**Homo sapiens CEP290 Centrosomal protein of 290 kDa**

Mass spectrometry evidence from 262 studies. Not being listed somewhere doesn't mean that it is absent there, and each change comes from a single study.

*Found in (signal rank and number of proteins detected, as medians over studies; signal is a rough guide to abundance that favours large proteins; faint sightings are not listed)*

- lymphoma cell lines: rank 620 of 9100 (1 study)
- vertebra: rank 500 of 5700 (1 study)
- skull: rank 590 of 5100 (1 study)
- MUTZ-3 cells: rank 540 of 4200 (1 study)
- lymph node: rank 400 of 2000 (1 study)
- pelvis: rank 670 of 5400 (1 study)
- Ewing sarcoma cells: rank 840 of 7300 (1 study)
- MO3.13 cells: rank 510 of 1600 (3 studies, 260 to 520)
- hESC-derived organoids: rank 1200 of 7200 (1 study)
- KM12SM cells: rank 1300 of 6700 (1 study)
- embryoid bodies: rank 1500 of 7200 (1 study)
- hematopoietic stem cells: rank 1000 of 3500 (1 study)
- heart left ventricle: rank 960 of 2800 (2 studies, 71 to 1900)
- melanoma: rank 1700 of 7300 (1 study)
- soleus muscle: rank 1500 of 5800 (1 study)
- D283 Med cells: rank 2000 of 9600 (1 study)
- HT-1080 cells: rank 1900 of 8500 (2 studies, 1400 to 2300)
- thyroid: rank 910 of 1900 (1 study)
- KM12C cells: rank 1700 of 6800 (1 study)
- WI-38 cells: rank 1100 of 2500 (1 study)
- RC-K8 cells: rank 1900 of 7800 (1 study)
- SW1990 cells: rank 1800 of 7000 (1 study)
- COR-L24 cells: rank 2000 of 8500 (1 study)
- pelvis bone marrow: rank 1700 of 5500 (1 study)
- nasal epithelium ALI culture: rank 1500 of 4300 (1 study)
- pancreatic cancer cells: rank 1800 of 6300 (1 study)
- nasal epithelium ALI culture (Homo sapiens with Severe acute respiratory syndrome coronavirus 2): rank 1500 of 4300 (1 study)
- embryonic stem cells: rank 2300 of 9300 (2 studies, 1400 to 3100)
- OCI-Ly1 cells: rank 2100 of 7900 (1 study)
- Caco-2 cells: rank 1800 of 5700 (2 studies, 600 to 3100)
- colon goblet cells: rank 2000 of 6800 (1 study)
- pancreatic islets: rank 1700 of 4700 (1 study)
- SK-MEL-28 cells: rank 2600 of 11000 (1 study)
- iPSC-derived astrocytes (Homo sapiens with JC polyomavirus): rank 2200 of 7600 (1 study)
- DAOY cells: rank 2200 of 7000 (1 study)
- OPM-2 cells: rank 2400 of 8100 (1 study)
- pancreatic neuroendocrine neoplasm: rank 2300 of 7000 (1 study)
- brain microvascular endothelial cells: rank 1800 of 4500 (4 studies, 1800 to 4100)
- THP-1 macrophages: rank 1700 of 4000 (2 studies, 210 to 3200)
- exocrine pancreas parenchyma: rank 2100 of 5900 (1 study)
- SW620 cells: rank 2400 of 7300 (2 studies, 1100 to 3700)
- RKO cells: rank 2400 of 7100 (4 studies, 1200 to 4000)
- MDA-MB-468 cells: rank 2400 of 7000 (2 studies, 1900 to 2900)
- SW480 cells: rank 2500 of 7900 (3 studies, 740 to 2900)
- bone marrow mesenchymal stem cells: rank 2400 of 7100 (1 study)
- small airway: rank 1500 of 2600 (1 study)
- BeWo b30 cells: rank 1900 of 4000 (1 study)
- HGEK-16 gingival keratinocytes: rank 1600 of 3100 (1 study)
- foreskin fibroblasts: rank 2500 of 7200 (1 study)
- kidney: rank 2100 of 4800 (2 studies, 2100 to 2200)
- osteosarcoma cells: rank 2600 of 7100 (1 study)
- kidney tubular epithelial cells: rank 3000 of 9200 (1 study)
- 2-cell embryo: rank 2400 of 6100 (1 study)
- brain: rank 1900 of 3800 (1 study)
- HEK293T cells: rank 2600 of 7200 (14 studies, middle half 1600 to 4200)
- NALM-6 cells: rank 2800 of 8100 (1 study)
- Kasumi-1 cells: rank 1900 of 3600 (2 studies, 1800 to 2000)
- pancreatic stroma: rank 2300 of 5300 (1 study)
- T-ALL cells: rank 2700 of 7500 (1 study)
- hepatocyte spheroids: rank 1900 of 3700 (1 study)
- OVCAR-8 cells: rank 2400 of 6000 (1 study)
- gastric cancer cell lines: rank 2700 of 7500 (1 study)
- HCT116 cells: rank 2800 of 7400 (7 studies, 1400 to 5900)
- monocytes: rank 2000 of 3900 (1 study)
- MM.1S cells: rank 3000 of 8300 (1 study)
- fibroblastic foci: rank 1700 of 2700 (1 study)
- giant cell tumor of bone cells: rank 2800 of 7000 (1 study)
- PANC-1 cells: rank 3000 of 8400 (3 studies, 2200 to 5300)
- osteoblasts: rank 2800 of 7100 (1 study)
- blastocyst: rank 2500 of 5800 (1 study)
- RCC4 cells: rank 2700 of 6300 (1 study)
- HEK293 cells: rank 2900 of 7100 (17 studies, middle half 2000 to 3600)
- cardiac organoids: rank 2800 of 6600 (1 study)
- valve interstitial cells: rank 3000 of 7600 (1 study)
- H1299 cells: rank 3000 of 7500 (2 studies, 1500 to 4500)
- VCaP cells: rank 3000 of 7100 (1 study)
- tumor pericytes: rank 2700 of 5600 (1 study)
- HepG2 cells: rank 3000 of 7200 (7 studies, 1400 to 5800)
- SK-OV-3 cells: rank 2500 of 4800 (1 study)
- K562 cells: rank 3100 of 7100 (9 studies, middle half 2700 to 3500)
- HGEK-16 gingival keratinocytes (Homo sapiens with Aggregatibacter aphrophilus): rank 2100 of 3300 (1 study)
- hepatocytes: rank 2400 of 4100 (1 study)
- THP-1 macrophages (Homo sapiens with Vaccinia virus): rank 3100 of 7200 (1 study)
- thyroid gland: rank 2300 of 4000 (1 study)
- NCI-H929 cells: rank 3400 of 8500 (1 study)
- 1321N1 cells: rank 3900 of 11000 (1 study)
- honeycomb cyst airway: rank 2200 of 3500 (1 study)
- mesenchymal stem cells: rank 3100 of 6900 (2 studies, 1400 to 4900)
- bone marrow plasma cells: rank 2900 of 5900 (1 study)
- induced pluripotent stem cells: rank 3400 of 7900 (4 studies, 1300 to 5300)
- A375 cells: rank 3500 of 8100 (3 studies, 2400 to 5500)
- pancreatic duct-like organoids: rank 2500 of 4200 (1 study)
- LP-1 cells: rank 3600 of 8100 (1 study)
- A549-ACE2 cells (Homo sapiens with Severe acute respiratory syndrome-related coronavirus): rank 3000 of 5700 (1 study)
- A549-ACE2 cells: rank 3100 of 6000 (2 studies, 2500 to 3700)
- QBI-293 cells: rank 3300 of 7000 (1 study)
- dental pulp stem cells: rank 2700 of 4400 (1 study)
- Caco-2 cells (Homo sapiens with Severe acute respiratory syndrome coronavirus 2): rank 2700 of 4500 (1 study)
- A431 cells: rank 3600 of 8000 (2 studies, 1900 to 5300)
- HAP1 cells: rank 3500 of 7200 (3 studies, 660 to 3800)
- vertebra bone marrow: rank 3000 of 5400 (1 study)
- MFM223 and MDA-MB-231 cells: rank 3400 of 6900 (1 study)
- SUM159PT cells: rank 3500 of 7200 (1 study)
- aortic smooth muscle cells: rank 3000 of 5300 (1 study)
- retinal pigment epithelium: rank 3600 of 7100 (1 study)
- BT-549 cells: rank 3600 of 7200 (2 studies, 2900 to 4300)
- K029A cells: rank 3400 of 6600 (1 study)
- HT-29 cells: rank 3900 of 8300 (2 studies, 1600 to 6100)
- hTERT RPE-1 cells: rank 3600 of 7100 (1 study)
- TIG-3 cells: rank 3500 of 6700 (1 study)
- MIA PaCa-2 cells: rank 3600 of 6900 (2 studies, 3500 to 3700)
- HFFF-TERT fibroblasts (Homo sapiens with human cytomegalovirus): rank 3700 of 7300 (1 study)
- fibroblasts: rank 3700 of 7300 (1 study)
- PC-3 cells: rank 3800 of 7500 (5 studies, 610 to 6200)
- A549 cells: rank 3900 of 7700 (8 studies, middle half 3500 to 5400)
- colon organoids: rank 3800 of 7500 (1 study)
- germinal vesicle oocytes: rank 3500 of 6000 (1 study)
- fibroblasts (Homo sapiens with Murine respirovirus): rank 3800 of 7300 (1 study)
- SH-SY5Y cells: rank 4300 of 9000 (6 studies, 1500 to 4800)
- Flp-In 293 cells: rank 4000 of 7700 (1 study)
- transplanted colon organoids: rank 3700 of 6700 (1 study)
- T-REx-293 cells: rank 4300 of 8900 (1 study)
- 1BR3-hTERT cells: rank 4000 of 7400 (1 study)
- prostate cancer cells: rank 4200 of 8400 (2 studies, 2400 to 6000)
- LS1034 cells: rank 4100 of 7900 (1 study)
- glioblastoma cells: rank 4000 of 7200 (3 studies, 1800 to 4700)
- Flp-In T-REx 293 cells: rank 4300 of 8300 (1 study)
- testis: rank 3600 of 5700 (1 study)
- MDA-MB-231 cells: rank 3800 of 6600 (11 studies, middle half 2000 to 3900)
- cancer cell lines: rank 4000 of 7300 (1 study)
- Ramos cells: rank 3900 of 6800 (1 study)
- MV4-11 cells: rank 4200 of 8100 (2 studies, 3500 to 5000)
- LS174T cells: rank 3600 of 6000 (1 study)
- tumor: rank 3700 of 6200 (1 study)
- A549 cells (Homo sapiens with Influenza A virus): rank 4400 of 8600 (1 study)
- A549-ACE2 cells (Homo sapiens with Severe acute respiratory syndrome coronavirus 2): rank 3800 of 6300 (1 study)
- T47D cells: rank 4000 of 6900 (1 study)
- Jurkat cells: rank 4200 of 7700 (5 studies, 1200 to 4500)
- GAMG cells: rank 4200 of 7400 (1 study)
- HFFF2 cells: rank 4000 of 6700 (1 study)
- HFFF-TERT fibroblasts (Homo sapiens with Human betaherpesvirus 5): rank 3900 of 6200 (1 study)
- OV231 cells: rank 4200 of 7200 (1 study)
- Hs 578T cells: rank 3700 of 5500 (1 study)
- low-grade serous ovarian carcinoma cell lines: rank 3700 of 5500 (1 study)
- OVCAR-3 cells: rank 4700 of 8700 (2 studies, 4600 to 4800)
- HEK293 Flp-In cells: rank 4600 of 8400 (1 study)
- GSC456 glioblastoma stem cells: rank 4300 of 7000 (1 study)
- KBM-7 cells: rank 4400 of 7500 (1 study)
- A-498 cells: rank 4400 of 7400 (1 study)
- HaCaT cells (Homo sapiens with Human alphaherpesvirus 1): rank 4200 of 6600 (1 study)
- ARPE-19 cells: rank 4800 of 8300 (1 study)
- peripheral blood mononuclear cells: rank 4000 of 5900 (1 study)
- Mast97 cells: rank 5000 of 8700 (1 study)
- U2OS cells: rank 4700 of 7700 (4 studies, 2700 to 5400)
- iPSC-derived cardiac cells: rank 4500 of 6800 (1 study)
- JJN-3 cells: rank 5000 of 8400 (1 study)
- OV81.2 cells: rank 4600 of 7200 (1 study)
- urothelial cells: rank 4800 of 7500 (1 study)
- pericytes (Homo sapiens with Human immunodeficiency virus 1 with Severe acute respiratory syndrome coronavirus 2): rank 4400 of 6500 (1 study)
- MAST109 cells: rank 5200 of 8700 (1 study)
- pericytes (Homo sapiens with Severe acute respiratory syndrome coronavirus 2): rank 4500 of 6500 (1 study)
- urothelial cells (Homo sapiens with BK polyomavirus): rank 4800 of 7500 (1 study)
- KYSE-270 cells: rank 5000 of 8300 (1 study)
- Huh7 cells: rank 5700 of 10000 (2 studies, 5000 to 6400)
- SNU-423 cells: rank 4600 of 6600 (1 study)
- MD55A3 cells: rank 4900 of 7700 (1 study)
- fibroblasts (Homo sapiens with Human betaherpesvirus 5): rank 4700 of 6900 (1 study)
- LM2 cells: rank 4900 of 7400 (1 study)
- medulloblastoma: rank 4900 of 7200 (1 study)
- prostate cancer organoids: rank 4900 of 7100 (1 study)
- renal proximal tubular epithelial cells: rank 5000 of 7500 (1 study)
- TT cells: rank 5300 of 8100 (1 study)
- HaCaT cells: rank 5400 of 8400 (3 studies, 4000 to 6400)
- renal proximal tubular epithelial cells (Homo sapiens with BK polyomavirus): rank 5100 of 7500 (1 study)
- iPSC-derived macrophages: rank 5700 of 9100 (1 study)
- KCNR cells: rank 5700 of 8700 (1 study)
- SK-MEL-147 cells: rank 5500 of 8000 (1 study)
- SNU-C5 cells: rank 5500 of 8000 (1 study)
- LS180 cells: rank 6500 of 11000 (1 study)
- SNU-C5 cells (Homo sapiens with Escherichia coli): rank 6000 of 9100 (1 study)
- prefrontal cortex: rank 5900 of 8500 (1 study)
- head and neck squamous cell carcinoma tumor: rank 6100 of 9200 (1 study)

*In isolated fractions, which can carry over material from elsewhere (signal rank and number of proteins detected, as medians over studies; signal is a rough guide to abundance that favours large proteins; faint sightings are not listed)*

- PC-3 cells, extracellular vesicles: rank 27 of 3600 (1 study)
- LNCaP cells, extracellular vesicles: rank 51 of 3800 (1 study)
- KE-37 cells, centrosomes: rank 210 of 3000 (1 study)
- U2OS cells, SDS-insoluble fraction: rank 260 of 1000 (1 study)
- MRC-5 cells, membranes: rank 260 of 870 (1 study)
- HEK293T cells, lysosomes: rank 650 of 2600 (1 study)
- fibroblasts, organelles (Homo sapiens with Murine respirovirus): rank 1200 of 6700 (1 study)
- fibroblasts, organelles: rank 1200 of 6700 (1 study)
- HEK293T cells, microsomes: rank 1300 of 6400 (1 study)
- ASC52telo cells, extracellular vesicles: rank 1000 of 3700 (1 study)
- HEK293T cells, REEP5-positive ER membrane vesicles: rank 1100 of 3700 (1 study)
- HEK293 cells, chromatin: rank 1200 of 4500 (1 study)

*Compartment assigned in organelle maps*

- nucleus: U2OS cells, iNeurons
- centrosome: HEK293 cells
- cytosol: A549 cells

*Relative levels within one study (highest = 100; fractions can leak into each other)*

- HCC38 cells 100, CAL-51 cells 95, T47D cells 89, HCC1143 cells 75, down to MCF7 cells 52
- foreskin fibroblasts 100, embryoid bodies 81, embryonic stem cells 57
- COR-L24 cells 100, KYSE-270 cells 12, SU.86.86 cells 4, TT cells 2
- HEK293T cells 100, SK-N-AS cells 50, Jurkat cells 40, CAL-33 cells 19
- HEK293T cells 100, RPE1 cells 66, U2OS cells 42, HCT116 cells 32
- SW1990 cells 100, HPAC cells 17, MIA PaCa-2 cells 5, PANC-1 cells 5, down to AsPC-1 cells 2
- fractions of MDA-MB-231 cells: large extracellular vesicles 100, motile vesicles 19, small extracellular vesicles 1, blebbisomes 1

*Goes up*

- embryoid body differentiation vs undifferentiated stem cells — embryoid bodies differentiated from human HS980 embryonic stem cells vs human HS980 embryonic stem cells — 1.4-fold (n=3)
- auxin-induced UPF1 depletion (12 h) vs DMSO — human HCT116 cells with auxin-inducible degron-tagged UPF1 — 1.6-fold (n=3)
- auxin-induced UPF1 depletion (15 h) vs DMSO — human HCT116 cells with auxin-inducible degron-tagged UPF1 — 1.7-fold (n=5)
- auxin-induced UPF1 depletion (18 h) vs DMSO — human HCT116 cells with auxin-inducible degron-tagged UPF1 — 1.5-fold (n=5)
- auxin-induced UPF1 depletion (24 h) vs DMSO — human HCT116 cells with auxin-inducible degron-tagged UPF1 — 2.1-fold (n=4)
- MG132 vs DMSO in complete medium — human HEK293T cells — 1.5-fold (n=4)
- day 4 vs day 0 of neuronal differentiation — H9 human embryonic stem cells differentiating into induced neurons by NGN2 induction — 1.5-fold (n=2)
- FT709 (10 µM, 24 h) vs DMSO — human MiaPaCa-2 pancreatic cancer cells — 1.6-fold (n=6)
- WEHI-092 (10 µM, 24 h) vs DMSO — human MiaPaCa-2 pancreatic cancer cells — 2.2-fold (n=5)
- day 3 vs day 0 of neuronal induction, 3D culture — human ReNcell neural stem cells differentiated into neurons — 2.7-fold (n=2)
- day 8 vs day 0 of neuronal induction, 3D culture — human ReNcell neural stem cells differentiated into neurons — 2.6-fold (n=2)
- day 18 vs day 0 of neuronal induction, 3D culture — human ReNcell neural stem cells differentiated into neurons — 2.9-fold (n=2)
- 48 h after enzymatic dissociation vs undissociated monolayer — human induced pluripotent stem cell-derived retinal pigment epithelium monolayers — 2.6-fold (n=3)

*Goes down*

- doxycycline-induced EWSR1-ERG knockdown vs untreated — human CHLA-25 Ewing sarcoma cells with doxycycline-inducible EWSR1-ERG shRNA — 1.5-fold (n=3)
- STM METTL3 inhibitor vs DMSO — cultured human cells — 1.5-fold (n=4)
- doxycycline-induced EWSR1-ERG knockdown vs untreated — human EW-3 Ewing sarcoma cells with doxycycline-inducible EWSR1-ERG shRNA — 1.5-fold (n=3)
- CB093 (24 h) vs DMSO — human HCT-116 colon cancer cells — 2-fold (n=4)
- doxycycline induction of GFP-TDP-43 wild type vs uninduced — human HEK-293 cells with a doxycycline-inducible GFP-TDP-43 wild type transgene — 1.6-fold (n=4)
- hypoxia (1% O2, 1 week) vs normoxia (21% O2) — human HEK293 wild-type cells — 1.6-fold (n=3)
- cysteine-free medium vs complete medium (24 h) — human HEK293T cells — 1.9-fold (n=4)
- serum starvation (0.01% FBS, 1 day) vs complete medium — proliferative early-passage human IMR90 lung fibroblasts — 1.8-fold (n=3)
- Ngn2-induced neurons (18 days) vs hiPSCs — human hiPSC-derived Ngn2-induced neurons vs human hiPSCs — 10-fold (n=2)
- day 10 of neuronal differentiation vs undifferentiated iPSCs — human KOLF2.1J iPSCs differentiated into neurons in culture — 2.4-fold (n=5)
- H1N1 (MOI 5, 48 h) vs mock infection — human iPSC-derived (KOLF2.1J) neurons differentiated for 21 days — 1.8-fold (n=3)
- MYLIP knockdown vs non-targeting control — lysosomes isolated by Lyso-IP from human K562 CRISPRi cells (total lysosomal extract) — 1.5-fold (n=3)
- differentiation day 1 (24 h) vs proliferating myoblasts (day -1) — immortalized human KM155C25 skeletal muscle satellite cells — 1.5-fold (n=3)
- wheldone (1 µM, 24 h) vs DMSO — human OV231 ovarian cancer cells — 1.7-fold (n=3)
- 5 uM brequinar (7 days) vs DMSO — human PaTu-8902 pancreatic cancer cells — 1.4-fold (n=3)
- 5 uM brequinar (24 h) vs DMSO — human PaTu-8988T pancreatic cancer cells — 1.6-fold (n=3)
- 12 h after enzymatic dissociation vs undissociated monolayer — human induced pluripotent stem cell-derived retinal pigment epithelium monolayers — 1.8-fold (n=3)
- hypoxia vs normoxia, both at pH 6.4 — human SW1222 colorectal cancer cells — 1.7-fold (n=3)
- acidic pH 6.4 vs pH 7.4, both in hypoxia — human SW1222 colorectal cancer cells — 1.5-fold (n=3)
- SW620 vs SW480 cells — human SW620 colorectal adenocarcinoma cells vs human SW480 colorectal adenocarcinoma cells — 1.8-fold (n=3)

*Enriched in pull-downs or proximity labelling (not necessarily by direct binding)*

- PSMA4-miniTurbo pull-down vs miniTurbo-only control pull-down, both untreated — streptavidin pull-downs of biotinylated proteins from human HEK293 (Flp-In T-REx) cells expressing PSMA4-miniTurbo vs streptavidin pull-downs of biotinylated proteins from human HEK293 (Flp-In T-REx) cells expressing miniTurbo alone — 2.1-fold (n=4)
- YAP1 antibody IP in parental cells vs YAP1 antibody IP in YAP1 knockout cells — endogenous immunopurifications from human HEK293A cells — quantified only in YAP1 IP (n=3)
- anti-CCT3 IP vs mock IgG IP, nuclear fraction — pull-downs from the nuclear fraction of DSP-crosslinked human HEK293-F cells — quantified only in nucleus CCT3 (n=4)
- HA-GABARAP-L2 S87/88A pull-down vs HA-only control — anti-HA pull-downs from human HEK293T cells — quantified only in S87/88A (n=3)
- CDK5RAP2 pull-down vs no-antibody control, DMSO-treated — centrosome-bait immunoprecipitates from iPSC-derived human neural stem cells (day 15) — quantified only in CDK5RAP2 DMSO (n=4)
- anti-ER pull-down vs rabbit IgG, both Nutlin-treated — RIME pull-downs from human MCF7 cells — 2.4-fold (n=4)

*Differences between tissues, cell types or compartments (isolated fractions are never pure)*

- nucleus vs cytosol, resting cells — Homo sapiens CD4+ T cells — 4.4-fold lower (n=3)
- membrane/organelle fraction vs cytosol, resting cells — Homo sapiens CD4+ T cells — 3.2-fold lower (n=3)
- FOXJ1-positive vs FOXJ1-negative epithelium — laser-microdissected epithelial cells from human fallopian tube lesions and high-grade serous carcinoma — 2.2-fold higher (n=25)
- fibroblasts vs iPSCs — Homo sapiens — 1.7-fold lower (n=3)
- foreskin fibroblasts vs H9 embryonic stem cells — Homo sapiens — 1.4-fold higher (n=3)
- foreskin fibroblasts vs HS980 embryonic stem cells — Homo sapiens — 1.8-fold higher (n=3)
- microsomes vs cell lysate — human HEK293T cells expressing cleavable epitope-tagged SEC61b — 1.5-fold higher (n=3)
- MoVes vs small EVs — extracellular vesicles from human MDA-MB-231 breast cancer cells — 38-fold higher (n=3)
- nucleus vs whole cell input — human neural stem cells — 1.6-fold higher (n=4)
- PC3 vs 22RV1 cells, both vehicle controls in full medium — Homo sapiens — 2.1-fold lower (n=2)

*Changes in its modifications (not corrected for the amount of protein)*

- S2013 phosphorylation (O15078): glucagon vs vehicle — human hepatocellular carcinoma cells, phosphopeptide-enriched — quantified only in glucagon (n=4)